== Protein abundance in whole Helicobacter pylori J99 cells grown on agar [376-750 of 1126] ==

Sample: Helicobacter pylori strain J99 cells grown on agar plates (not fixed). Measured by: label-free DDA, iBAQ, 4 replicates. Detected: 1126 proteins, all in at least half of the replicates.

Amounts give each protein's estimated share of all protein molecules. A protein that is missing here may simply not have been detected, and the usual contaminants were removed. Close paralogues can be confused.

376. hom – Homoserine dehydrogenase  510 ppm
377. jhp_0126 – Putative  510 ppm
378. fixN – cytochrome-c oxidase  510 ppm
379. nuoJ – NADH-quinone oxidoreductase subunit J  510 ppm
380. gmhA – Phosphoheptose isomerase  510 ppm
381. lpxD – UDP-3-O-acylglucosamine N-acyltransferase  510 ppm
382. jhp_0572 – Putative  500 ppm
383. jhp_0973 – Putative  500 ppm
384. jhp_0418 – Putative  500 ppm
385. gatA – Glutamyl-tRNA(Gln) amidotransferase subunit A  500 ppm
386. mqnC – Cyclic dehypoxanthine futalosine synthase  500 ppm
387. thrC – Threonine synthase  500 ppm
388. serS – Serine--tRNA ligase  500 ppm
389. nuoC – NADH-quinone oxidoreductase  500 ppm
390. cagD – Cag island protein  500 ppm
391. jhp_1381 – 36 kDa antigen  500 ppm
392. prs – Ribose-phosphate pyrophosphokinase  490 ppm
393. nuoD – NADH-quinone oxidoreductase subunit D  490 ppm
394. rpoD – RNA polymerase sigma factor RpoD  490 ppm
395. tyrS – Tyrosine--tRNA ligase  490 ppm
396. jhp_1108 – Putative  490 ppm
397. hisS – Histidine--tRNA ligase  490 ppm
398. jhp_1077 – Putative  490 ppm
399. dapA – 4-hydroxy-tetrahydrodipicolinate synthase  480 ppm
400. accA – Acetyl-coenzyme A carboxylase carboxyl transferase subunit alpha  480 ppm
401. nuoA – NADH-quinone oxidoreductase subunit  480 ppm
402. gyrA – DNA gyrase subunit A  480 ppm
403. jhp_0717 – Putative  470 ppm
404. asd – Aspartate-semialdehyde dehydrogenase  470 ppm
405. dapE – Succinyl-diaminopimelate desuccinylase  470 ppm
406. jhp_0117 – Outer membrane protein  470 ppm
407. galE – UDP-glucose 4-epimerase  460 ppm
408. carA – Carbamoyl phosphate synthase small chain  460 ppm
409. secD – Protein translocase subunit SecD  460 ppm
410. guaA – GMP synthase [glutamine-hydrolyzing]  460 ppm
411. jhp_1413 – Putative  450 ppm
412. jhp_0024 – Putative  450 ppm
413. dut – Deoxyuridine 5'-triphosphate nucleotidohydrolase  450 ppm
414. motA – Motility protein A  450 ppm
415. valS – Valine--tRNA ligase  450 ppm
416. jhp_1067 – Putative  450 ppm
417. dld – D-lactate dehydrogenase (cytochrome)  440 ppm
418. jhp_0581 – Outer membrane protein  440 ppm
419. thyX – Flavin-dependent thymidylate synthase  440 ppm
420. cysM – Cysteine synthase  440 ppm
421. pgbA – Plasminogen-binding protein PgbA  440 ppm
422. gdhA – NADP-specific glutamate dehydrogenase  440 ppm
423. jhp_1071 – Putative  430 ppm
424. jhp_0127 – Putative  430 ppm
425. jhp_1385 – Putative  430 ppm
426. rqcP – RQC P-site tRNA stabilizing factor  430 ppm
427. gmd – GDP-mannose 4,6-dehydratase  430 ppm
428. jhp_0149 – Probable transcriptional regulatory protein jhp_0149  420 ppm
429. jhp_0421 – Putative  420 ppm
430. hemB – Delta-aminolevulinic acid dehydratase  420 ppm
431. ureF – Urease accessory protein UreF  420 ppm
432. hopA – Outer membrane protein/porin  410 ppm
433. pheS – Phenylalanine--tRNA ligase alpha subunit  410 ppm
434. ctkA – Serine/threonine-protein kinase CtkA  410 ppm
435. pgbB – Plasminogen-binding protein PgbB  400 ppm
436. jhp_0394 – Flagellar motor switch protein FliN  400 ppm
437. queF – NADPH-dependent 7-cyano-7-deazaguanine reductase  400 ppm
438. jhp_0683 – Putative  400 ppm
439. cagC – Cag island protein  400 ppm
440. nuoE – NADH oxidoreductase I  400 ppm
441. dapB – 4-hydroxy-tetrahydrodipicolinate reductase  400 ppm
442. hslV – ATP-dependent protease subunit HslV  390 ppm
443. ribC – Riboflavin synthase  390 ppm
444. jhp_0869 – Putative  390 ppm
445. jhp_0798 – Putative  380 ppm
446. galU – UTP--glucose-1-phosphate uridylyltransferase  380 ppm
447. proS – Proline--tRNA ligase  380 ppm
448. gpmI – 2,3-bisphosphoglycerate-independent phosphoglycerate mutase  380 ppm
449. atpB – ATP synthase subunit a  380 ppm
450. jhp_0821 – Probable iron chelatin transport ATP-binding protein jhp_0821  380 ppm
451. jhp_0673 – Uncharacterized aminotransferase jhp_0673  380 ppm
452. jhp_0789 – Probable ATP-binding protein YbiT  380 ppm
453. rpe – Ribulose-phosphate 3-epimerase  370 ppm
454. murI – Glutamate racemase  370 ppm
455. folB – DIHYDRONEOPTERIN ALDOLASE  370 ppm
456. jhp_0755 – Putative  370 ppm
457. trpA – Tryptophan synthase alpha chain  370 ppm
458. pyrC' – Probable dihydroorotase-like protein  370 ppm
459. sppA – PROTEASE IV  370 ppm
460. alaS – Alanine--tRNA ligase  370 ppm
461. lysC – Aspartokinase  360 ppm
462. jhp_0395 – Putative  360 ppm
463. cheV_3 – Chemotaxis protein  360 ppm
464. jhp_1023 – Oxidoreductase  360 ppm
465. lepB – Signal peptidase I  360 ppm
466. ftsY – Signal recognition particle receptor FtsY  350 ppm
467. nrdB – Ribonucleoside-diphosphate reductase subunit beta  350 ppm
468. orf12 – Cag island protein  350 ppm
469. obg – GTPase Obg  350 ppm
470. jhp_0648 – Putative  350 ppm
471. cysS – Cysteine--tRNA ligase  350 ppm
472. jhp_0227 – Putative  350 ppm
473. jhp_0934 – Putative  350 ppm
474. glyQ – Glycine--tRNA ligase alpha subunit  350 ppm
475. tolB – Tol-Pal system protein TolB  340 ppm
476. ligA – DNA ligase  340 ppm
477. jhp_1481 – Putative  340 ppm
478. ureE – Urease accessory protein UreE  340 ppm
479. jhp_1432 – OUTER MEMBRANE PROTEIN  340 ppm
480. jhp_0985 – Uncharacterized protein jhp_0985  340 ppm
481. jhp_1418 – Putative  340 ppm
482. rny – Ribonuclease Y  330 ppm
483. jhp_1344 – Putative  330 ppm
484. spoT – GUANOSINE-3',5'-BIS(DIPHOSPHATE) 3'-PYROPHOSPHOHYDROLASE  330 ppm
485. jhp_1354 – CYTOCHROME C PEROXIDASE  330 ppm
486. nadC – Probable nicotinate-nucleotide pyrophosphorylase [carboxylating]  330 ppm
487. ilvC – Ketol-acid reductoisomerase (NADP(+))  330 ppm
488. ispG – 4-hydroxy-3-methylbut-2-en-1-yl diphosphate synthase (flavodoxin)  320 ppm
489. miaB – tRNA-2-methylthio-N(6)-dimethylallyladenosine synthase  320 ppm
490. jhp_0580 – Putative  320 ppm
491. carB – Carbamoyl phosphate synthase large chain  320 ppm
492. gltX1 – Glutamate--tRNA ligase 1  320 ppm
493. trhP – tRNA hydroxylation protein P  320 ppm
494. corA – Magnesium transport protein CorA  320 ppm
495. glmS – Glutamine--fructose-6-phosphate aminotransferase [isomerizing]  320 ppm
496. nusB – Transcription antitermination protein NusB  310 ppm
497. cagT – CAG pathogenicity island protein 12  310 ppm
498. hldE – Bifunctional protein HldE  310 ppm
499. jhp_0765 – Lipopolysaccharide biosynthesis protein  310 ppm
500. panB – 3-methyl-2-oxobutanoate hydroxymethyltransferase  310 ppm
501. ribA – GTP cyclohydrolase-2  310 ppm
502. jhp_0403 – TRANSCRIPTIONAL REGULATOR  310 ppm
503. jhp_1355 – Motility protein  310 ppm
504. jhp_0643 – TRANSCRIPTIONAL REGULATOR  310 ppm
505. jhp_1382 – Putative  310 ppm
506. jhp_0812 – Putative  310 ppm
507. nspC – Carboxynorspermidine/carboxyspermidine decarboxylase  310 ppm
508. jhp_0305 – Putative  300 ppm
509. trpB – Tryptophan synthase beta chain  300 ppm
510. jhp_1056 – Putative  300 ppm
511. ribB – 3,4-dihydroxy-2-butanone 4-phosphate synthase  300 ppm
512. virB11_1 – Cag island protein, DNA transfer protein  300 ppm
513. sdaA – L-serine dehydratase  300 ppm
514. glmM – Phosphoglucosamine mutase  290 ppm
515. jhp_0694 – Putative  290 ppm
516. jhp_0749 – Putative  290 ppm
517. jhp_0501 – Putative  290 ppm
518. jhp_0110 – Putative  290 ppm
519. trpS – Tryptophan--tRNA ligase  290 ppm
520. hyaB – Hydrogenase, large subunit  280 ppm
521. jhp_0360 – Putative  280 ppm
522. jhp_1083 – Outer membrane protein  280 ppm
523. jhp_1130 – phosphoglycolate phosphatase  280 ppm
524. jhp_0568 – AMINOTRANSFERASE  280 ppm
525. jhp_1003 – CYTOCHROME C-TYPE BIOGENESIS PROTEIN  280 ppm
526. purA – Adenylosuccinate synthetase  280 ppm
527. jhp_0273 – Putative  270 ppm
528. jhp_0512 – Putative  270 ppm
529. folP – dihydropteroate synthase  270 ppm
530. dnaJ – Chaperone protein DnaJ  270 ppm
531. orf8 – Cag island protein  270 ppm
532. jhp_1276 – Putative  270 ppm
533. hypE – HYDROGENASE EXPRESSION/FORMATION PROTEIN  270 ppm
534. aroB – 3-dehydroquinate synthase  260 ppm
535. gatC – Glutamyl-tRNA(Gln) amidotransferase subunit C  260 ppm
536. gppA – GUANOSINE-5'-TRIPHOSPHATE,3'-DIPHOSPHATE PYROPHOSPHATASE  260 ppm
537. pgi – Glucose-6-phosphate isomerase  260 ppm
538. def – Peptide deformylase  260 ppm
539. pdxA – 4-hydroxythreonine-4-phosphate dehydrogenase  260 ppm
540. amiF – Formamidase  260 ppm
541. jhp_0999 – ZINC-METALLO PROTEASE  260 ppm
542. thiM – Hydroxyethylthiazole kinase  260 ppm
543. yidC – Membrane protein insertase YidC  260 ppm
544. rocF – Arginase  260 ppm
545. mnmG – tRNA uridine 5-carboxymethylaminomethyl modification enzyme MnmG  260 ppm
546. pnp – Polyribonucleotide nucleotidyltransferase  260 ppm
547. cstA – Peptide transporter CstA  250 ppm
548. glmU – Bifunctional protein GlmU  250 ppm
549. rsmA – Ribosomal RNA small subunit methyltransferase A  250 ppm
550. jhp_0554 – Efflux transporter  250 ppm
551. aroA – 3-phosphoshikimate 1-carboxyvinyltransferase  250 ppm
552. guaC – GMP reductase  250 ppm
553. jhp_1022 – Outer membrane protein  250 ppm
554. jhp_0966 – Putative  250 ppm
555. jhp_0467 – Putative  250 ppm
556. hsdM_3 – site-specific DNA-methyltransferase (adenine-specific)  250 ppm
557. glcD – Glycolate oxidase  250 ppm
558. jhp_1357 – Putative  250 ppm
559. rimP – Ribosome maturation factor RimP  250 ppm
560. frpB_1 – IRON-REGULATED OUTER MEMBRANE PROTEIN  250 ppm
561. ddl – D-alanine--D-alanine ligase  250 ppm
562. nuoM – NADH oxidoreductase I  240 ppm
563. lolA – Outer-membrane lipoprotein carrier protein  240 ppm
564. rpi – RIBOSE 5-PHOSPHATE ISOMERASE  240 ppm
565. nadA – Quinolinate synthase  240 ppm
566. accD – Acetyl-coenzyme A carboxylase carboxyl transferase subunit beta  240 ppm
567. jhp_0208 – Putative  240 ppm
568. jhp_0628 – Putative  240 ppm
569. jhp_0699 – Putative  240 ppm
570. gmk – Guanylate kinase  240 ppm
571. dxs – 1-deoxy-D-xylulose-5-phosphate synthase  230 ppm
572. engB – Probable GTP-binding protein EngB  230 ppm
573. jhp_0138 – Putative  230 ppm
574. cpdB – 2',3'-CYCLIC-NUCLEOTIDE 2'-PHOSPHODIESTERASE  230 ppm
575. manC – mannose-1-phosphate guanylyltransferase  230 ppm
576. jhp_0585 – 3-HYDROXYACID DEHYDROGENASE  230 ppm
577. jhp_0447 – Uncharacterized protein jhp_0447  230 ppm
578. pyrB – Aspartate carbamoyltransferase catalytic subunit  220 ppm
579. jhp_1395 – Putative  220 ppm
580. lldP_1 – L-lactate permease  220 ppm
581. gpt – XANTHINE-GUANINE PHOSPHORIBOSYLTRANSFERASE  220 ppm
582. deoB – Phosphopentomutase  220 ppm
583. jhp_1324 – Uncharacterized protein jhp_1324  220 ppm
584. hemG – peptide chain release factor N(5)-glutamine methyltransferase  220 ppm
585. jhp_0189 – Putative  220 ppm
586. hyaA – Hydrogenase, small subunit  220 ppm
587. jhp_1292 – Putative  220 ppm
588. hsdM_2 – site-specific DNA-methyltransferase (adenine-specific)  220 ppm
589. hypA – Hydrogenase maturation factor HypA  220 ppm
590. jhp_0307 – Outer membrane protein  220 ppm
591. ubiE – Demethylmenaquinone methyltransferase  210 ppm
592. jhp_0520 – Putative  210 ppm
593. jhp_0456 – Outer membrane protein  210 ppm
594. cagS – CAG pathogenicity island protein 13  210 ppm
595. fucU – Alpha-(1,3)-fucosyltransferase  210 ppm
596. jhp_0262 – Ferredoxin  210 ppm
597. jhp_0600 – Outer membrane protein assembly factor BamA  210 ppm
598. cheV_2 – Chemotaxis protein  210 ppm
599. jhp_0941 – INTEGRASE/RECOMBINASE (XERCD FAMILY)  210 ppm
600. jhp_0969 – Uncharacterized MscS family protein jhp_0969  210 ppm
601. cagM – Cag island protein  210 ppm
602. jhp_0639 – Putative  200 ppm
603. jhp_0816 – Putative  200 ppm
604. jhp_0609 – UPF0763 protein jhp_0609  200 ppm
605. jhp_0828 – Putative  200 ppm
606. rho – Transcription termination factor Rho  200 ppm
607. flhF – Flagellar biosynthesis protein FlhF  200 ppm
608. jhp_1058 – Putative biopolymer transport protein ExbB-like 1  200 ppm
609. exoA – EXODEOXYRIBONUCLEASE  200 ppm
610. bioB – Biotin synthase  200 ppm
611. jhp_0011 – Putative  200 ppm
612. glyS – Glycine--tRNA ligase beta subunit  200 ppm
613. der – GTPase Der  200 ppm
614. rlpA – Endolytic peptidoglycan transglycosylase RlpA  200 ppm
615. orf17 – Cag island protein  200 ppm
616. jhp_0688 – FLAGELLIN PROTEIN  190 ppm
617. jhp_0185 – Putative  190 ppm
618. nuoH – NADH-quinone oxidoreductase subunit H  190 ppm
619. jhp_1268 – Putative  190 ppm
620. queC – 7-cyano-7-deazaguanine synthase  190 ppm
621. ispB – OCTAPRENYL-DIPHOSPHATE SYNTHASE  190 ppm
622. jhp_1084 – Outer membrane protein  190 ppm
623. gltX2 – GlutamylGlutaminyl-tRNA synthetase  190 ppm
624. jhp_1094 – Outer membrane protein  190 ppm
625. jhp_0604 – Putative  190 ppm
626. jhp_1346 – Outer membrane protein  190 ppm
627. jhp_0031 – Nucleoid-associated protein jhp_0031  190 ppm
628. neuB – Pseudaminic acid synthase  190 ppm
629. ubiX – Flavin prenyltransferase UbiX  190 ppm
630. topA – DNA topoisomerase 1  190 ppm
631. jhp_0346 – Putative  190 ppm
632. dnaB – Replicative DNA helicase DnaB  180 ppm
633. jhp_0261 – Putative  180 ppm
634. jhp_0336 – Putative  180 ppm
635. cagE – Type IV secretion system protein CagE  180 ppm
636. jhp_0350 – Putative  180 ppm
637. jhp_0217 – UPF0323 lipoprotein jhp_0217  180 ppm
638. jhp_0167 – Abc transporter, ATP-binding protein  180 ppm
639. jhp_0269 – Putative  180 ppm
640. ybgC – Acyl-CoA thioesterase YbgC  180 ppm
641. jhp_0963 – POLYSACCHARIDE BIOSYNTHESIS PROTEIN  180 ppm
642. lepA – Elongation factor 4  180 ppm
643. jhp_1034 – Outer membrane protein  180 ppm
644. jhp_0342 – Outer membrane protein  170 ppm
645. metN – Methionine import ATP-binding protein MetN  170 ppm
646. jhp_0586 – Oxidoreductase  170 ppm
647. jhp_0776 – Putative  170 ppm
648. secY – Protein translocase subunit SecY  170 ppm
649. jhp_0518 – Putative  170 ppm
650. JHP1365 – site-specific DNA-methyltransferase (adenine-specific)  170 ppm
651. waaM – LIPID A BIOSYNTHESIS ACYLTRANSFERASE  170 ppm
652. purB – Adenylosuccinate lyase  170 ppm
653. mog – Molybdopterin adenylyltransferase  170 ppm
654. xseB – Exodeoxyribonuclease 7 small subunit  170 ppm
655. pcm – Protein-L-isoaspartate O-methyltransferase  170 ppm
656. jhp_1453 – Putative  170 ppm
657. hemC – Porphobilinogen deaminase  170 ppm
658. jhp_0902 – Putative  170 ppm
659. jhp_0756 – Methyltransferase  170 ppm
660. jhp_0975 – Putative  160 ppm
661. secF – Protein translocase subunit SecF  160 ppm
662. jhp_0080 – Putative  160 ppm
663. jhp_0976 – AMINOTRANSFERASE  160 ppm
664. fmt – Methionyl-tRNA formyltransferase  160 ppm
665. murA – UDP-N-acetylglucosamine 1-carboxyvinyltransferase  160 ppm
666. fliH – Flagellar assembly protein FliH  160 ppm
667. fliW1 – Flagellar assembly factor FliW 1  150 ppm
668. jhp_0137 – Putative  150 ppm
669. rimO – Ribosomal protein uS12 methylthiotransferase RimO  150 ppm
670. jhp_1204 – Putative  150 ppm
671. pcrA – DNA 3'-5' helicase  150 ppm
672. speA – Arginine decarboxylase  150 ppm
673. prmA – Ribosomal protein L11 methyltransferase  150 ppm
674. jhp_0630 – TYPE II RESTRICTION ENZYME  150 ppm
675. murC – UDP-N-acetylmuramate--L-alanine ligase  150 ppm
676. jhp_0866 – Putative  150 ppm
677. jhp_1053 – Putative  150 ppm
678. jhp_0094 – Putative  150 ppm
679. mnmE – tRNA modification GTPase MnmE  150 ppm
680. jhp_1358 – Amino acid abc transporter, ATP-binding protein  140 ppm
681. jhp_1374 – Putative  140 ppm
682. rimM – Ribosome maturation factor RimM  140 ppm
683. jhp_0778 – UDP-N-acetylglucosamine 4,6-dehydratase  140 ppm
684. selA – L-seryl-tRNA(Sec) selenium transferase  140 ppm
685. exbD – Biopolymer transport protein ExbD  140 ppm
686. orf13/14 – Cag island protein  140 ppm
687. jhp_1419 – Uncharacterized protein jhp_1419  140 ppm
688. jhp_0882 – Putative  140 ppm
689. nnr – Bifunctional NAD(P)H-hydrate repair enzyme Nnr  140 ppm
690. jhp_0685 – Abc transporter, ATP-binding protein  140 ppm
691. jhp_1141 – ABC transporter, ATP-binding protein  140 ppm
692. jhp_0041 – Carbamoyltransferase  140 ppm
693. ppk – Polyphosphate kinase  140 ppm
694. murG – UDP-N-acetylglucosamine--N-acetylmuramyl-(pentapeptide) pyrophosphoryl-undecaprenol N-acetylglucosamine transferase  140 ppm
695. moeA – Molybdopterin molybdenumtransferase  140 ppm
696. dnaX – DNA polymerase III subunit gamma/tau  140 ppm
697. nhaA – Na(+)/H(+) antiporter NhaA  140 ppm
698. panC – Pantothenate synthetase  130 ppm
699. dppB – DIPEPTIDE TRANSPORT SYSTEM PERMEASE PROTEIN  130 ppm
700. putP – Sodium/proline symporter  130 ppm
701. fliF – Flagellar M-ring protein  130 ppm
702. nuoK – NADH-quinone oxidoreductase subunit K  130 ppm
703. jhp_1416 – Putative  130 ppm
704. thrB – Homoserine kinase  130 ppm
705. lysA – Diaminopimelate decarboxylase  130 ppm
706. jhp_0267 – Putative  130 ppm
707. purU – Formyltetrahydrofolate deformylase  130 ppm
708. secG – Protein-export membrane protein SecG  130 ppm
709. jhp_1401 – Ferredoxin-like protein  130 ppm
710. gpsA – Glycerol-3-phosphate dehydrogenase [NAD(P)+]  130 ppm
711. cagN – Cag island protein  130 ppm
712. jhp_0382 – Putative  120 ppm
713. ribD – RIBOFLAVIN-SPECIFIC DEAMINASE  120 ppm
714. jhp_1277 – Putative  120 ppm
715. jhp_0457 – Putative  120 ppm
716. jhp_0270 – Putative methylthiotransferase jhp_0270  120 ppm
717. petB – Ubiquinol cytochrome c oxidoreductase, cytochrome b subunit  120 ppm
718. coaD – Phosphopantetheine adenylyltransferase  120 ppm
719. gapA – Glyceraldehyde-3-phosphate dehydrogenase  120 ppm
720. hemA – Glutamyl-tRNA reductase  120 ppm
721. mqnD – 1,4-dihydroxy-6-naphtoate synthase  120 ppm
722. jhp_0042 – Putative  120 ppm
723. jhp_0297 – Putative  120 ppm
724. hcpE – Putative beta-lactamase HcpE  120 ppm
725. jhp_0229 – histidine kinase  120 ppm
726. orf15 – Cag island protein  120 ppm
727. plsC – 1-acyl-sn-glycerol-3-phosphate acyltransferase  120 ppm
728. gluP – Putative glucose/galactose transporter  110 ppm
729. prfB – Peptide chain release factor 2  110 ppm
730. rpmI – Large ribosomal subunit protein bL35  110 ppm
731. jhp_0073 – Outer membrane protein  110 ppm
732. jhp_0935 – Putative  110 ppm
733. dnaE – DNA polymerase III subunit alpha  110 ppm
734. ispE – 4-diphosphocytidyl-2-C-methyl-D-erythritol kinase  110 ppm
735. jhp_0960 – UPF0150 protein jhp_0960  110 ppm
736. hcpA – Beta-lactamase HcpA  110 ppm
737. jhp_0875 – AMINO ACID ABC TRANSPORTER, BINDING PROTEIN  110 ppm
738. jhp_1409 – site-specific DNA-methyltransferase (adenine-specific)  110 ppm
739. pyrC – Dihydroorotase  110 ppm
740. cdsA – Phosphatidate cytidylyltransferase  110 ppm
741. virD4 – Cag island protein, DNA transfer protein  110 ppm
742. jhp_1383 – Putative  110 ppm
743. jhp_0153 – Putative  110 ppm
744. ruvB – Holliday junction branch migration complex subunit RuvB  110 ppm
745. jhp_1161 – Nucleoside triphosphate pyrophosphatase  110 ppm
746. alr – Alanine racemase  110 ppm
747. jhp_0500 – Putative  110 ppm
748. flaB – Flagellin B  110 ppm
749. dapF – Diaminopimelate epimerase  110 ppm
750. trpC – Tryptophan biosynthesis protein TrpCF  110 ppm